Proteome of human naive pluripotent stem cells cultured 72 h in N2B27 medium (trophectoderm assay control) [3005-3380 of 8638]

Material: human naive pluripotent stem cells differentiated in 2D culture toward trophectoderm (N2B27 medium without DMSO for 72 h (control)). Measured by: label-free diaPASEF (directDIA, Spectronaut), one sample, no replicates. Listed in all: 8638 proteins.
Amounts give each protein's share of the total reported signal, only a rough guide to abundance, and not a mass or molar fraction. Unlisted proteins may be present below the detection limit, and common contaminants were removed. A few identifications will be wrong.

| Gene name | Protein id | Abundance (ppm) |
| --- | --- | --- |
| L2HGDH | Q9H9P8 | 39 |
| KRI1 | Q8N9T8 | 39 |
| ZC3H4 | Q9UPT8 | 39 |
| BCAM | P50895 | 39 |
| TRRAP | Q9Y4A5 | 39 |
| FOXK1 | P85037 | 39 |
| C1D | Q13901 | 39 |
| AARS2 | Q5JTZ9 | 39 |
| MASTL | Q96GX5 | 39 |
| HSD17B7 | P56937 | 39 |
| NT5C2 | P49902 | 39 |
| CDK11B | P21127 | 39 |
| SYPL1 | Q16563 | 39 |
| PTK2 | Q05397 | 39 |
| TOE1 | Q96GM8 | 39 |
| MRPL24 | Q96A35 | 39 |
| GNAS | Q5JWF2 | 39 |
| TEAD1 | P28347 | 39 |
| COPS4 | Q9BT78 | 39 |
| SUGP1 | Q8IWZ8 | 39 |
| WASF2 | Q9Y6W5 | 38 |
| GCDH | Q92947 | 38 |
| STRIP1 | Q5VSL9 | 38 |
| NCK1 | P16333 | 38 |
| TRAPPC1 | Q9Y5R8 | 38 |
| FABP7 | O15540 | 38 |
| CHAF1B | Q13112 | 38 |
| SMAD1 | Q15797 | 38 |
| ARHGAP42 | A6NI28 | 38 |
| RBMS1 | P29558 | 38 |
| RDH14 | Q9HBH5 | 38 |
| ACOT8 | O14734 | 38 |
| THOC7 | Q6I9Y2 | 38 |
| FBXO7 | Q9Y3I1 | 38 |
| MED27 | Q6P2C8 | 38 |
| ADK | P55263 | 38 |
| BIRC6 | Q9NR09 | 38 |
| KDM2A | Q9Y2K7 | 38 |
| HPF1 | Q9NWY4 | 38 |
| SMAP1 | Q8IYB5 | 38 |
| PRKAR1A | P10644 | 38 |
| DBNL | Q9UJU6 | 38 |
| ASMTL | O95671 | 38 |
| ISOC2 | Q96AB3 | 38 |
| PHF6 | Q8IWS0 | 38 |
| CNOT10 | Q9H9A5 | 38 |
| CLPP | Q16740 | 38 |
| MARK3 | P27448 | 38 |
| CAP2 | P40123 | 38 |
| CD63 | P08962 | 38 |
| GBF1 | Q92538 | 38 |
| INTS2 | Q9H0H0 | 38 |
| ZMIZ1 | Q9ULJ6 | 38 |
| PITPNA | Q00169 | 38 |
| FASTKD2 | Q9NYY8 | 38 |
| RNGTT | O60942 | 38 |
| GMPR2 | Q9P2T1 | 38 |
| SCAMP1 | O15126 | 38 |
| HIC2 | Q96JB3 | 38 |
| COG1 | Q8WTW3 | 38 |
| FNTA | P49354 | 38 |
| TAF9 | Q16594 | 38 |
| PPIL3 | Q9H2H8 | 38 |
| ABRAXAS2 | Q15018 | 38 |
| ABHD16A | O95870 | 38 |
| NDFIP1 | Q9BT67 | 38 |
| ATG5 | Q9H1Y0 | 38 |
| DLGAP4 | Q9Y2H0 | 38 |
| MRPL13 | Q9BYD1 | 38 |
| ZNF90 | Q03938 | 38 |
| SH3GLB2 | Q9NR46 | 38 |
| ZMYND8 | Q9ULU4 | 38 |
| CUL4A | Q13619 | 38 |
| CBL | P22681 | 38 |
| NCKAP1L | P55160 | 38 |
| ORC4 | O43929 | 38 |
| ASAH1 | Q13510 | 37 |
| SLC35F6 | Q8N357 | 37 |
| TFIP11 | Q9UBB9 | 37 |
| CAPN2 | P17655 | 37 |
| ALDH16A1 | Q8IZ83 | 37 |
| WDR11 | Q9BZH6 | 37 |
| UACA | Q9BZF9 | 37 |
| ADPGK | Q9BRR6 | 37 |
| TMTC3 | Q6ZXV5 | 37 |
| RPAP3 | Q9H6T3 | 37 |
| UCKL1 | Q9NWZ5 | 37 |
| BOD1L1 | Q8NFC6 | 37 |
| STK4 | Q13043 | 37 |
| KAT7 | O95251 | 37 |
| RPS19BP1 | Q86WX3 | 37 |
| PLPBP | O94903 | 37 |
| RIDA | P52758 | 37 |
| RABGGTA | Q92696 | 37 |
| DNPEP | Q9ULA0 | 37 |
| KIF21A | Q7Z4S6 | 37 |
| ACADVL | P49748 | 37 |
| METTL5 | Q9NRN9 | 37 |
| GMPR | P36959 | 37 |
| PSAP | P07602 | 37 |
| STRN4 | Q9NRL3 | 37 |
| FANCI | Q9NVI1 | 37 |
| AP3M1 | Q9Y2T2 | 37 |
| MRPL4 | Q9BYD3 | 37 |
| LRATD2 | Q96KN1 | 37 |
| ATPAF1 | Q5TC12 | 37 |
| PDIA5 | Q14554 | 37 |
| PPHLN1 | Q8NEY8 | 37 |
| DPPA5 | A6NC42 | 37 |
| GPX8 | Q8TED1 | 37 |
| RNF20 | Q5VTR2 | 37 |
| MRPL10 | Q7Z7H8 | 37 |
| UBR7 | Q8N806 | 37 |
| GOSR1 | O95249 | 37 |
| SNAP29 | O95721 | 37 |
| ARIH1 | Q9Y4X5 | 37 |
| QTRT2 | Q9H974 | 37 |
| LAD1 | O00515 | 37 |
| POLR3C | Q9BUI4 | 37 |
| CDKN2AIP | Q9NXV6 | 37 |
| PITRM1 | Q5JRX3 | 37 |
| CWC22 | Q9HCG8 | 37 |
| POLR2K | P53803 | 37 |
| LPP | Q93052 | 37 |
| SNF8 | Q96H20 | 37 |
| RPL26L1 | Q9UNX3 | 37 |
| MRPL20 | Q9BYC9 | 36 |
| SMAD4 | Q13485 | 36 |
| COG3 | Q96JB2 | 36 |
| PGLS | O95336 | 36 |
| HTATIP2 | Q9BUP3 | 36 |
| NDUFS5 | O43920 | 36 |
| RAB9A | P51151 | 36 |
| ACTR10 | Q9NZ32 | 36 |
| NDUFV2 | P19404 | 36 |
| MLF2 | Q15773 | 36 |
| STXBP3 | O00186 | 36 |
| CCDC51 | Q96ER9 | 36 |
| GMDS | O60547 | 36 |
| EIF4E2 | O60573 | 36 |
| TPM4 | P67936 | 36 |
| RSL24D1 | Q9UHA3 | 36 |
| DDX51 | Q8N8A6 | 36 |
| TACO1 | Q9BSH4 | 36 |
| TPRKB | Q9Y3C4 | 36 |
| KIF20A | O95235 | 36 |
| DNM3 | Q9UQ16 | 36 |
| FBLIM1 | Q8WUP2 | 36 |
| WIPF2 | Q8TF74 | 36 |
| WDR26 | Q9H7D7 | 36 |
| THAP11 | Q96EK4 | 36 |
| OCRL | Q01968 | 36 |
| TAB1 | Q15750 | 36 |
| APLP2 | Q06481 | 36 |
| ABCA4 | P78363 | 36 |
| LEFTY2 | O00292 | 36 |
| PPP1R13L | Q8WUF5 | 36 |
| RABL6 | Q3YEC7 | 36 |
| EIPR1 | Q53HC9 | 36 |
| SLC66A3 | Q8N755 | 36 |
| CIP2A | Q8TCG1 | 36 |
| PRODH | O43272 | 36 |
| DNAJC17 | Q9NVM6 | 36 |
| COIL | P38432 | 36 |
| VPS33B | Q9H267 | 36 |
| PPP1R7 | Q15435 | 36 |
| FN3KRP | Q9HA64 | 36 |
| AP1G2 | O75843 | 36 |
| RAB3GAP1 | Q15042 | 36 |
| RAB34 | Q9BZG1 | 36 |
| PEG10 | Q86TG7 | 36 |
| MRPL40 | Q9NQ50 | 36 |
| PARD3 | Q8TEW0 | 36 |
| MAPK8 | P45983 | 36 |
| DPYSL3 | Q14195 | 36 |
| STRN3 | Q13033 | 36 |
| DDX59 | Q5T1V6 | 36 |
| GPHN | Q9NQX3 | 36 |
| UHRF1 | Q96T88 | 36 |
| NECAP1 | Q8NC96 | 36 |
| TMEM63A | O94886 | 36 |
| ZBTB10 | Q96DT7 | 36 |
| CMTR1 | Q8N1G2 | 36 |
| KHDRBS3 | O75525 | 35 |
| OSBPL9 | Q96SU4 | 35 |
| ALG6 | Q9Y672 | 35 |
| PRORP | O15091 | 35 |
| CRLF3 | Q8IUI8 | 35 |
| CLASP1 | Q7Z460 | 35 |
| MRPL21 | Q7Z2W9 | 35 |
| NAPG | Q99747 | 35 |
| ADAM17 | P78536 | 35 |
| ESYT2 | A0FGR8 | 35 |
| SCAMP2 | O15127 | 35 |
| COA6 | Q5JTJ3 | 35 |
| SH3GLB1 | Q9Y371 | 35 |
| AKAP1 | Q92667 | 35 |
| AK1 | P00568 | 35 |
| CCDC50 | Q8IVM0 | 35 |
| BUD13 | Q9BRD0 | 35 |
| KIFC1 | Q9BW19 | 35 |
| FNBP1L | Q5T0N5 | 35 |
| ABCG2 | Q9UNQ0 | 35 |
| RHPN2 | Q8IUC4 | 35 |
| NAA30 | Q147X3 | 35 |
| SAMD1 | Q6SPF0 | 35 |
| DNPH1 | O43598 | 35 |
| GTF2IRD2 | Q86UP8 | 35 |
| TASOR | Q9UK61 | 35 |
| ARL6IP5 | O75915 | 35 |
| USP4 | Q13107 | 35 |
| SEC16A | O15027 | 35 |
| TET1 | Q8NFU7 | 35 |
| LRP1 | Q07954 | 35 |
| SUPT4H1 | P63272 | 35 |
| NDRG3 | Q9UGV2 | 35 |
| TMEM9 | Q9P0T7 | 35 |
| MRPS12 | O15235 | 35 |
| ARHGEF7 | Q14155 | 35 |
| UBE3C | Q15386 | 35 |
| RWDD4 | Q6NW29 | 35 |
| TJP3 | O95049 | 35 |
| SREK1 | Q8WXA9 | 35 |
| KDSR | Q06136 | 35 |
| MCCC2 | Q9HCC0 | 35 |
| PFKFB2 | O60825 | 35 |
| TMF1 | P82094 | 35 |
| UBR1 | Q8IWV7 | 35 |
| ZC3H13 | Q5T200 | 35 |
| ME2 | P23368 | 35 |
| SYNE2 | Q8WXH0 | 35 |
| GGA3 | Q9NZ52 | 35 |
| NARF | Q9UHQ1 | 35 |
| HEXA | P06865 | 35 |
| ELP2 | Q6IA86 | 35 |
| TMED3 | Q9Y3Q3 | 35 |
| NDUFS7 | O75251 | 35 |
| KGD4 | P82909 | 35 |
| DSN1 | Q9H410 | 35 |
| CCNB2 | O95067 | 35 |
| PRCP | P42785 | 35 |
| COMMD7 | Q86VX2 | 35 |
| TUT4 | Q5TAX3 | 35 |
| ABHD12 | Q8N2K0 | 35 |
| SRFBP1 | Q8NEF9 | 35 |
| RBBP6 | Q7Z6E9 | 35 |
| BRD3 | Q15059 | 35 |
| SIPA1 | Q96FS4 | 35 |
| UTP11 | Q9Y3A2 | 34 |
| WBP2 | Q969T9 | 34 |
| ZNF670 | Q9BS34 | 34 |
| PANK4 | Q9NVE7 | 34 |
| DHX38 | Q92620 | 34 |
| TRAPPC5 | Q8IUR0 | 34 |
| SEPTIN10 | Q9P0V9 | 34 |
| JMJD6 | Q6NYC1 | 34 |
| TRABD | Q9H4I3 | 34 |
| TP53BP1 | Q12888 | 34 |
| CTSA | P10619 | 34 |
| POLR3A | O14802 | 34 |
| INPPL1 | O15357 | 34 |
| STRN | O43815 | 34 |
| HAX1 | O00165 | 34 |
| EPB41L3 | Q9Y2J2 | 34 |
| BAZ2A | Q9UIF9 | 34 |
| DHODH | Q02127 | 34 |
| FAM83D | Q9H4H8 | 34 |
| ATP5MC3 | P48201 | 34 |
| ADNP | Q9H2P0 | 34 |
| PHKA1 | P46020 | 34 |
| RAD51 | Q06609 | 34 |
| EFHD1 | Q9BUP0 | 34 |
| JAGN1 | Q8N5M9 | 34 |
| C8orf33 | Q9H7E9 | 34 |
| SPRYD4 | Q8WW59 | 34 |
| CEPT1 | Q9Y6K0 | 34 |
| STX12 | Q86Y82 | 34 |
| BPTF | Q12830 | 34 |
| ACYP1 | P07311 | 34 |
| ANKRD28 | O15084 | 34 |
| TRIM33 | Q9UPN9 | 34 |
| TBC1D15 | Q8TC07 | 34 |
| MEAK7 | Q6P9B6 | 34 |
| RCCD1 | A6NED2 | 34 |
| NDC80 | O14777 | 34 |
| NUTF2 | P61970 | 34 |
| SENP3 | Q9H4L4 | 34 |
| CDC42BPB | Q9Y5S2 | 34 |
| TUBGCP3 | Q96CW5 | 34 |
| QPCTL | Q9NXS2 | 34 |
| C11orf54 | Q9H0W9 | 34 |
| STK25 | O00506 | 34 |
| SH3PXD2B | A1X283 | 34 |
| PARVA | Q9NVD7 | 34 |
| SEPTIN6 | Q14141 | 34 |
| MRPL2 | Q5T653 | 34 |
| GOLT1B | Q9Y3E0 | 34 |
| METTL3 | Q86U44 | 34 |
| CDC40 | O60508 | 34 |
| NDUFA5 | Q16718 | 34 |
| MAGED1 | Q9Y5V3 | 34 |
| GALNT7 | Q86SF2 | 34 |
| MYO1E | Q12965 | 34 |
| ATP13A1 | Q9HD20 | 34 |
| XRCC4 | Q13426 | 34 |
| SZRD1 | Q7Z422 | 34 |
| PGRMC1 | O00264 | 34 |
| MAP2K4 | P45985 | 34 |
| POLR3K | Q9Y2Y1 | 33 |
| ARID2 | Q68CP9 | 33 |
| CLP1 | Q92989 | 33 |
| RBBP8NL | Q8NC74 | 33 |
| CORO1A | P31146 | 33 |
| SUPV3L1 | Q8IYB8 | 33 |
| CD2BP2 | O95400 | 33 |
| TMSB4X | P62328 | 33 |
| MLH1 | P40692 | 33 |
| KYAT3 | Q6YP21 | 33 |
| KNSTRN | Q9Y448 | 33 |
| COG5 | Q9UP83 | 33 |
| BAIAP2L1 | Q9UHR4 | 33 |
| DHTKD1 | Q96HY7 | 33 |
| GTPBP6 | O43824 | 33 |
| ATG16L1 | Q676U5 | 33 |
| COPS6 | Q7L5N1 | 33 |
| MYBL2 | P10244 | 33 |
| POP5 | Q969H6 | 33 |
| TXNL4A | P83876 | 33 |
| USP22 | Q9UPT9 | 33 |
| RASSF4 | Q9H2L5 | 33 |
| ATP6V1C2 | Q8NEY4 | 33 |
| NEDD1 | Q8NHV4 | 33 |
| AIDA | Q96BJ3 | 33 |
| UBAC2 | Q8NBM4 | 33 |
| CHD1L | Q86WJ1 | 33 |
| LRRC57 | Q8N9N7 | 33 |
| KDM5B | Q9UGL1 | 33 |
| EPHA1 | P21709 | 33 |
| THOC5 | Q13769 | 33 |
| NFATC2IP | Q8NCF5 | 33 |
| TMEM209 | Q96SK2 | 33 |
| NUP62 | P37198 | 33 |
| MEMO1 | Q9Y316 | 33 |
| PPP1R3B | Q86XI6 | 33 |
| TBP | P20226 | 33 |
| PAXX | Q9BUH6 | 33 |
| POLA1 | P09884 | 33 |
| MRPS21 | P82921 | 33 |
| LAMA5 | O15230 | 33 |
| MMS22L | Q6ZRQ5 | 33 |
| PTGFRN | Q9P2B2 | 33 |
| CAPN5 | O15484 | 33 |
| FAM133B | Q5BKY9 | 33 |
| CDC16 | Q13042 | 33 |
| DVL2 | O14641 | 33 |
| SLC35B2 | Q8TB61 | 33 |
| PPP1R21 | Q6ZMI0 | 33 |
| BDH2 | Q9BUT1 | 33 |
| CCNH | P51946 | 33 |
| ACAP2 | Q15057 | 33 |
| PCM1 | Q15154 | 33 |
| RPAP1 | Q9BWH6 | 33 |
| OXA1L | Q15070 | 33 |
| ANAPC1 | Q9H1A4 | 32 |
| IMPA2 | O14732 | 32 |
| PTGR2 | Q8N8N7 | 32 |
| INF2 | Q27J81 | 32 |
| DECR1 | Q16698 | 32 |
| ALDH4A1 | P30038 | 32 |
| MTA1 | Q13330 | 32 |
| DCTN5 | Q9BTE1 | 32 |
| RAMAC | Q9BTL3 | 32 |
| HSPA6 | P17066 | 32 |
| GATAD2B | Q8WXI9 | 32 |
| VPS18 | Q9P253 | 32 |
| WDR48 | Q8TAF3 | 32 |